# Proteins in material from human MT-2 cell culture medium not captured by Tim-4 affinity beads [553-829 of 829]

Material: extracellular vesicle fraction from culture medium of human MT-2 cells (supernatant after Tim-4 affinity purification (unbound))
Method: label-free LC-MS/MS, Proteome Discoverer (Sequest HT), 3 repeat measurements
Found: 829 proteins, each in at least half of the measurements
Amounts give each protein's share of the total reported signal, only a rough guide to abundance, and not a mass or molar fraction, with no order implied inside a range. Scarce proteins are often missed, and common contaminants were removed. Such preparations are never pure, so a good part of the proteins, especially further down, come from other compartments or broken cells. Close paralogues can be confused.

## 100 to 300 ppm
Gene,Protein,Annotated in
ELP3,Elongator complex protein 3,cytoplasm and nucleus
ENO2,Gamma-enolase,cytoplasm and cell membrane
HAT1,Histone acetyltransferase type B catalytic subunit,nucleus and mitochondrion
P4HB,Protein disulfide-isomerase,endoplasmic reticulum and melanosome
SFPQ,"Splicing factor, proline- and glutamine-rich",nucleus and cytoplasm
SNRNP70,U1 small nuclear ribonucleoprotein 70 kDa,nucleus and nucleoplasm
SNRPB,Small nuclear ribonucleoprotein-associated proteins B and B',cytoplasm and cytosol
SSB,Lupus La protein,nucleus
TAGLN2,Transgelin-2,

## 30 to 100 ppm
Gene,Name,Annotated in
ABCF1,ATP-binding cassette sub-family F member 1,cytoplasm and nucleus
ACAT2,"Acetyl-CoA acetyltransferase, cytosolic",cytoplasm and cytosol
ACTR1B,Beta-centractin,cytoplasm and cytoskeleton
ADD1,Alpha-adducin,cytoplasm and cytoskeleton
ADRM1,Proteasomal ubiquitin receptor ADRM1,cytoplasm and nucleus
AMY1A,Alpha-amylase 1,
ANXA5,Annexin A5,
AP2A1,AP-2 complex subunit alpha-1,cell membrane and membrane
AP2M1,AP-2 complex subunit mu,cell membrane and membrane
AP2S1,AP-2 complex subunit sigma,cell membrane and membrane
AP3D1,AP-3 complex subunit delta-1,cytoplasm and Golgi
APEX1,DNA repair nuclease/redox regulator APEX1,nucleus and nucleolus
APOD,Apolipoprotein D,secreted
APPL1,DCC-interacting protein 13-alpha,early endosome membrane and nucleus
ARHGEF1,Rho guanine nucleotide exchange factor 1,cytoplasm and membrane
ARL1,ADP-ribosylation factor-like protein 1,Golgi and membrane
ARPC1A,Actin-related protein 2/3 complex subunit 1A,cytoplasm and cytoskeleton
ASS1,Argininosuccinate synthase,cytoplasm and cytosol
BUB3,Mitotic checkpoint protein BUB3,nucleus and chromosome
BZW2,eIF5-mimic protein 1,cytoplasm
CAT,Catalase,peroxisome
CBR1,Carbonyl reductase [NADPH] 1,cytoplasm
CDC42,Cell division control protein 42 homolog,cell membrane and cytoplasm
COL1A1,Collagen alpha-1(I) chain,secreted and extracellular space
COL2A1,Collagen alpha-1(II) chain,secreted and extracellular space
COPG2,Coatomer subunit gamma-2,cytoplasm and cytosol
CPNE1,Copine-1,nucleus and cytoplasm
CUL4A,Cullin-4A,
CUL5,Cullin-5,nucleus
CYFIP2,Cytoplasmic FMR1-interacting protein 2,cytoplasm and nucleus
DCTD,Deoxycytidylate deaminase,
DCTN4,Dynactin subunit 4,cytoplasm and cytoskeleton
DDX21,Nucleolar RNA helicase 2,nucleus and nucleolus
DDX39A,ATP-dependent RNA helicase DDX39A,nucleus and cytoplasm
DDX3X,ATP-dependent RNA helicase DDX3X,cell membrane and nucleus
DDX5,Probable ATP-dependent RNA helicase DDX5,nucleus and nucleolus
DIS3,Exosome complex exonuclease RRP44,cytoplasm and nucleus
DNAAF5,Dynein axonemal assembly factor 5,cytoplasm and dynein axonemal particle
ECHDC1,Ethylmalonyl-CoA decarboxylase,cytoplasm and cytosol
EIF2B4,Translation initiation factor eIF2B subunit delta,cytoplasm and cytosol
EIF4A2,Eukaryotic initiation factor 4A-II,
EIF5,Eukaryotic translation initiation factor 5,cytoplasm
EMG1,Ribosomal RNA small subunit methyltransferase NEP1,nucleus and nucleolus
EML4,Echinoderm microtubule-associated protein-like 4,cytoplasm and cytoskeleton
ENPP2,Autotaxin,secreted
ESD,S-formylglutathione hydrolase,cytoplasm and cytoplasmic vesicle
EXOSC9,Exosome complex component RRP45,cytoplasm and nucleus
FAM91A1,Protein FAM91A1,Golgi and cytoplasmic vesicle
FHOD1,FH1/FH2 domain-containing protein 1,cytoplasm and cytoskeleton
FLAD1,FAD synthase,mitochondrion and cytoplasm
G3BP1,Ras GTPase-activating protein-binding protein 1,cytoplasm and cytosol
GLMN,Glomulin,
GLUL,Glutamine synthetase,cytoplasm and cytosol
GNAI2,Guanine nucleotide-binding protein G(i) subunit alpha-2,cytoplasm and cytoskeleton
GNB1,Guanine nucleotide-binding protein G(I)/G(S)/G(T) subunit beta-1,
GSTO1,Glutathione S-transferase omega-1,cytoplasm and cytosol
HDAC2,Histone deacetylase 2,nucleus and cytoplasm
HDLBP,Vigilin,cytoplasm and nucleus
HEATR1,HEAT repeat-containing protein 1,nucleus and nucleolus
HECTD3,E3 ubiquitin-protein ligase HECTD3,cytoplasm and perinuclear region
HNRNPF,Heterogeneous nuclear ribonucleoprotein F,nucleus and nucleoplasm
HNRNPL,Heterogeneous nuclear ribonucleoprotein L,nucleus and nucleoplasm
HNRNPM,Heterogeneous nuclear ribonucleoprotein M,nucleus and nucleolus
HSPD1,"60 kDa heat shock protein, mitochondrial",mitochondrion
HSPE1,"10 kDa heat shock protein, mitochondrial",mitochondrion
HTT,Huntingtin,cytoplasm and nucleus
ICAM1,Intercellular adhesion molecule 1,membrane
IGF2BP3,Insulin-like growth factor 2 mRNA-binding protein 3,nucleus and cytoplasm
IMPA1,Inositol monophosphatase 1,cytoplasm
JAK3,Tyrosine-protein kinase JAK3,endomembrane system and cytoplasm
KCNAB2,Voltage-gated potassium channel subunit beta-2,cytoplasm and membrane
KPNA3,Importin subunit alpha-4,cytoplasm and nucleus
KPNA4,Importin subunit alpha-3,cytoplasm and nucleus
LAP3,Cytosol aminopeptidase,cytoplasm
LMNB2,Lamin-B2,nucleus
MACF1,"Microtubule-actin cross-linking factor 1, isoforms 1/2/3/4/5",cytoplasm and cytoskeleton
MAP4K1,Mitogen-activated protein kinase kinase kinase kinase 1,
MAT2A,S-adenosylmethionine synthase isoform type-2,
MATR3,Matrin-3,nucleus
MCMBP,Mini-chromosome maintenance complex-binding protein,nucleus
MDH1,"Malate dehydrogenase, cytoplasmic",cytoplasm and cytosol
MYH10,Myosin-10,cell projection and lamellipodium
NCBP1,Nuclear cap-binding protein subunit 1,nucleus and cytoplasm
NEB,Nebulin,cytoplasm and myofibril
NEK9,Serine/threonine-protein kinase Nek9,cytoplasm and nucleus
NOP56,Nucleolar protein 56,nucleus and nucleolus
NPLOC4,Nuclear protein localization protein 4 homolog,cytoplasm and cytosol
NRDC,Nardilysin,mitochondrion and cell projection
NUCB1,Nucleobindin-1,Golgi and cytoplasm
NUP133,Nuclear pore complex protein Nup133,nucleus and nuclear pore complex
OGA,Protein O-GlcNAcase,nucleus and cytoplasm
P4HA1,Prolyl 4-hydroxylase subunit alpha-1,endoplasmic reticulum
PACSIN2,Protein kinase C and casein kinase substrate in neurons protein 2,cytoplasm and cytoskeleton
PAFAH1B2,Platelet-activating factor acetylhydrolase IB subunit alpha2,cytoplasm
PBDC1,Protein PBDC1,
PCBP1,Poly(rC)-binding protein 1,nucleus and cytoplasm
PDIA3,Protein disulfide-isomerase A3,endoplasmic reticulum and melanosome
PDXK,Pyridoxal kinase,cytoplasm and cytosol
PFDN2,Prefoldin subunit 2,nucleus and cytoplasm
PFDN6,Prefoldin subunit 6,
PFKM,"ATP-dependent 6-phosphofructokinase, muscle type",cytoplasm
POLR2B,DNA-directed RNA polymerase II subunit RPB2,nucleus
PREX1,"Phosphatidylinositol 3,4,5-trisphosphate-dependent Rac exchanger 1 protein",cytoplasm and cytosol
PRKDC,DNA-dependent protein kinase catalytic subunit,nucleus and nucleolus
PRPF8,Pre-mRNA-processing-splicing factor 8,nucleus
PRPS1,Ribose-phosphate pyrophosphokinase 1,
PRPSAP1,Phosphoribosyl pyrophosphate synthase-associated protein 1,
PSMG2,Proteasome assembly chaperone 2,nucleus
PSPC1,Paraspeckle component 1,nucleus and nucleolus
PURB,Transcriptional regulator protein Pur-beta,nucleus
PXDN,Peroxidasin homolog,secreted and extracellular space
RABEP1,Rab GTPase-binding effector protein 1,cytoplasm and early endosome
RAF1,RAF proto-oncogene serine/threonine-protein kinase,cytoplasm and cell membrane
RANBP1,Ran-specific GTPase-activating protein,
RDX,Radixin,cell membrane and cytoplasm
RHOG,Rho-related GTP-binding protein RhoG,cell membrane
RNPEP,Aminopeptidase B,secreted
RPA1,Replication protein A 70 kDa DNA-binding subunit,nucleus and pml body
RPL19,Large ribosomal subunit protein eL19,cytoplasm
RPL28,Large ribosomal subunit protein eL28,cytoplasm
RPS11,Small ribosomal subunit protein uS17,cytoplasm and nucleus
RPS14,Small ribosomal subunit protein uS11,cytoplasm and nucleus
RPS21,Small ribosomal subunit protein eS21,cytoplasm and cytosol
RPS4Y1,"Small ribosomal subunit protein eS4, Y isoform 1",
RPS5,Small ribosomal subunit protein uS7,cytoplasm and nucleus
RSL1D1,Ribosomal L1 domain-containing protein 1,nucleus and nucleolus
SART3,"Spliceosome associated factor 3, U4/U6 recycling protein",nucleus and nucleoplasm
SEC24A,Protein transport protein Sec24A,cytoplasmic vesicle and copii-coated vesicle membrane
SEC31A,Protein transport protein Sec31A,cytoplasm and cytoplasmic vesicle
SEPTIN6,Septin-6,cytoplasm and cytoskeleton
SF3A1,Splicing factor 3A subunit 1,nucleus
SGTA,Small glutamine-rich tetratricopeptide repeat-containing protein alpha,cytoplasm and nucleus
SH3BP1,SH3 domain-binding protein 1,cell projection and cell junction
SHMT1,"Serine hydroxymethyltransferase, cytosolic",cytoplasm
SKP1,S-phase kinase-associated protein 1,
SLK,STE20-like serine/threonine-protein kinase,cytoplasm
SMC4,Structural maintenance of chromosomes protein 4,nucleus and cytoplasm
SNRNP200,U5 small nuclear ribonucleoprotein 200 kDa helicase,nucleus
SNRPG,Small nuclear ribonucleoprotein G,cytoplasm and cytosol
SNX1,Sorting nexin-1,endosome membrane and Golgi
SNX6,Sorting nexin-6,early endosome and early endosome membrane
SORD,Sorbitol dehydrogenase,mitochondrion and cell projection
SRP14,Signal recognition particle 14 kDa protein,cytoplasm
SRPK1,SRSF protein kinase 1,cytoplasm and nucleus
SRSF11,Serine/arginine-rich splicing factor 11,nucleus
SSRP1,FACT complex subunit SSRP1,nucleus and nucleolus
ST13,Hsc70-interacting protein,cytoplasm
SUPT16H,FACT complex subunit SPT16,nucleus and chromosome
SUPT6H,Transcription elongation factor SPT6,nucleus
THBS1,Thrombospondin-1,secreted and cell surface
THOP1,Thimet oligopeptidase,cytoplasm
TIGAR,"Fructose-2,6-bisphosphatase TIGAR",cytoplasm and nucleus
TNFAIP2,Tumor necrosis factor alpha-induced protein 2,
TNPO2,Transportin-2,cytoplasm and nucleus
TPI1,Triosephosphate isomerase,cytoplasm
TRA2B,Transformer-2 protein homolog beta,nucleus
TRIM25,E3 ubiquitin/ISG15 ligase TRIM25,cytoplasm and stress granule
TRIP10,Cdc42-interacting protein 4,cytoplasm and cytoskeleton
TRIP12,E3 ubiquitin-protein ligase TRIP12,nucleus and nucleoplasm
TRMT6,tRNA (adenine(58)-N(1))-methyltransferase non-catalytic subunit TRM6,nucleus
TTC1,Tetratricopeptide repeat protein 1,
TUBA4A,Tubulin alpha-4A chain,cytoplasm and cytoskeleton
TUBB2B,Tubulin beta-2B chain,cytoplasm and cytoskeleton
TUBB8,Tubulin beta-8 chain,cytoplasm and cytoskeleton
TXLNA,Alpha-taxilin,
TYMP,Thymidine phosphorylase,
UBA3,NEDD8-activating enzyme E1 catalytic subunit,
UBA52,Ubiquitin-ribosomal protein eL40 fusion protein,cytoplasm and nucleus
UBA6,Ubiquitin-like modifier-activating enzyme 6,
UBE3A,Ubiquitin-protein ligase E3A,cytoplasm and nucleus
UNC45A,Protein unc-45 homolog A,cytoplasm and perinuclear region
USP15,Ubiquitin carboxyl-terminal hydrolase 15,cytoplasm and nucleus
USP24,Ubiquitin carboxyl-terminal hydrolase 24,
USP47,Ubiquitin carboxyl-terminal hydrolase 47,cytoplasm
USP9X,Ubiquitin carboxyl-terminal hydrolase 9X,cytoplasm and cytosol
VASP,Vasodilator-stimulated phosphoprotein,cytoplasm and cytoskeleton
XPNPEP1,Xaa-Pro aminopeptidase 1,cytoplasm and cytosol
YBX3,Y-box-binding protein 3,cytoplasm and nucleus
YWHAB,14-3-3 protein beta/alpha,cytoplasm and melanosome
YWHAG,14-3-3 protein gamma,cytoplasm and cytosol
YWHAH,14-3-3 protein eta,

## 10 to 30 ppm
Gene name,Description,Annotated in
ANXA6,Annexin A6,cytoplasm and melanosome
ARMC8,Armadillo repeat-containing protein 8,nucleus and cytoplasm
B4GALT1,"Beta-1,4-galactosyltransferase 1",Golgi and cell membrane
BRCC3,Lys-63-specific deubiquitinase BRCC36,nucleus and cytoplasm
CAPNS1,Calpain small subunit 1,cytoplasm and cell membrane
CBS,Cystathionine beta-synthase,cytoplasm and nucleus
CNOT1,CCR4-NOT transcription complex subunit 1,cytoplasm and p-body
COMMD4,COMM domain-containing protein 4,cytoplasm and nucleus
COPS7B,COP9 signalosome complex subunit 7b,cytoplasm and nucleus
CTPS2,CTP synthase 2,
DNPEP,Aspartyl aminopeptidase,cytoplasm
DYNC1LI1,Cytoplasmic dynein 1 light intermediate chain 1,cytoplasm and chromosome
EIF4A3,Eukaryotic initiation factor 4A-III,nucleus and cytoplasm
ELOC,Elongin-C,nucleus
ELP2,Elongator complex protein 2,cytoplasm and nucleus
EML3,Echinoderm microtubule-associated protein-like 3,cytoplasm and cytoskeleton
EPB41,Protein 4.1,cytoplasm and cytoskeleton
ESYT1,Extended synaptotagmin-1,endoplasmic reticulum and cell membrane
FBXW11,F-box/WD repeat-containing protein 11,cytoplasm and nucleus
FDFT1,Squalene synthase,endoplasmic reticulum
GET3,ATPase GET3,cytoplasm and endoplasmic reticulum
GID8,Glucose-induced degradation protein 8 homolog,cytoplasm and nucleus
GMDS,"GDP-mannose 4,6 dehydratase",
GOLGA3,Golgin subfamily A member 3,cytoplasm and Golgi
GRIPAP1,GRIP1-associated protein 1,early endosome membrane and recycling endosome membrane
GRK2,Beta-adrenergic receptor kinase 1,cytoplasm and cell membrane
HINT1,Adenosine 5'-monophosphoramidase HINT1,cytoplasm and nucleus
HK2,Hexokinase-2,mitochondrion and cytoplasm
HLA-C,"HLA class I histocompatibility antigen, C alpha chain",cell membrane and endoplasmic reticulum
HSP90AA5P,Putative heat shock protein HSP 90-alpha A5,cytoplasm
IPO11,Importin-11,cytoplasm and nucleus
ITPA,Inosine triphosphate pyrophosphatase,cytoplasm
KIF5A,Kinesin heavy chain isoform 5A,cytoplasm and perinuclear region
LIG1,DNA ligase 1,nucleus
LMNB1,Lamin-B1,nucleus
LUC7L2,Putative RNA-binding protein Luc7-like 2,nucleus and nucleoplasm
LY75,Lymphocyte antigen 75,membrane
MON2,Protein MON2 homolog,early endosome membrane
NDRG1,Protein NDRG1,cytoplasm and cytosol
NME1,Nucleoside diphosphate kinase A,cytoplasm and nucleus
PREP,Prolyl endopeptidase,cytoplasm
PRKAA1,5'-AMP-activated protein kinase catalytic subunit alpha-1,cytoplasm and nucleus
PRKRA,Interferon-inducible double-stranded RNA-dependent protein kinase activator A,cytoplasm and perinuclear region
PSMB6,Proteasome subunit beta type-6,cytoplasm and nucleus
RAB5C,Ras-related protein Rab-5C,cell membrane and early endosome membrane
RAB9A,Ras-related protein Rab-9A,cell membrane and endoplasmic reticulum
RABGGTA,Geranylgeranyl transferase type-2 subunit alpha,
ROCK2,Rho-associated protein kinase 2,cytoplasm and cell membrane
RPL22L1,Ribosomal protein eL22-like,
RPL32,Large ribosomal subunit protein eL32,cytoplasm
SERPINB9,Serpin B9,cytoplasm
SF3B5,Splicing factor 3B subunit 5,nucleus
SLC3A2,Amino acid transporter heavy chain SLC3A2,apical cell membrane and cell membrane
SNRPA,U1 small nuclear ribonucleoprotein A,nucleus
SPR,Sepiapterin reductase,cytoplasm
TARDBP,TAR DNA-binding protein 43,nucleus and cytoplasm
UBA5,Ubiquitin-like modifier-activating enzyme 5,cytoplasm and nucleus
UGDH,UDP-glucose 6-dehydrogenase,
WASHC4,WASH complex subunit 4,early endosome
WDR48,WD repeat-containing protein 48,nucleus and cytoplasm

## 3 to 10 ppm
Gene name,Description,Annotated in
AMPD2,AMP deaminase 2,
BABAM1,BRISC and BRCA1-A complex member 1,cytoplasm and nucleus
BRK1,Protein BRICK1,cytoplasm and cytoskeleton
CLIP2,CAP-Gly domain-containing linker protein 2,cytoplasm and cytoskeleton
CPS1,"Carbamoyl-phosphate synthase [ammonia], mitochondrial",mitochondrion and nucleus
CPSF3,Cleavage and polyadenylation specificity factor subunit 3,nucleus
CSTF3,Cleavage stimulation factor subunit 3,nucleus
DCAF1,DDB1- and CUL4-associated factor 1,cytoplasm and nucleus
DENND4A,C-myc promoter-binding protein,nucleus
EXOSC7,Exosome complex component RRP42,nucleus and nucleolus
FNTA,Protein farnesyltransferase/geranylgeranyltransferase type-1 subunit alpha,
HSPA1B,Heat shock 70 kDa protein 1B,cytoplasm and cytoskeleton
KCMF1,E3 ubiquitin-protein ligase KCMF1,cytoplasm and late endosome
LARP1,La-related protein 1,cytoplasm and cytoplasmic granule
PDCD6,Programmed cell death protein 6,endoplasmic reticulum and cytoplasmic vesicle
PIK3R1,Phosphatidylinositol 3-kinase regulatory subunit alpha,
PRKCD,Protein kinase C delta type,cytoplasm and perinuclear region
RTN4,Reticulon-4,endoplasmic reticulum and cell membrane
SNRPF,Small nuclear ribonucleoprotein F,cytoplasm and cytosol
SNX5,Sorting nexin-5,endosome and early endosome
TARS3,"Threonine--tRNA ligase 2, cytoplasmic",cytoplasm and nucleus
VPS13C,Intermembrane lipid transfer protein VPS13C,mitochondrion and lipid droplet
ZC3HAV1,Zinc finger CCCH-type antiviral protein 1,cytoplasm and nucleus

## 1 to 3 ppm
Gene,Name,Annotated in
ACTL6A,Actin-like protein 6A,nucleus
MRI1,Methylthioribose-1-phosphate isomerase,nucleus and cytoplasm
SKIC2,Superkiller complex protein 2,nucleus and cytoplasm

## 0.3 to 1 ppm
Symbol,Description,Annotated in
RAB8A,Ras-related protein Rab-8A,cell membrane and Golgi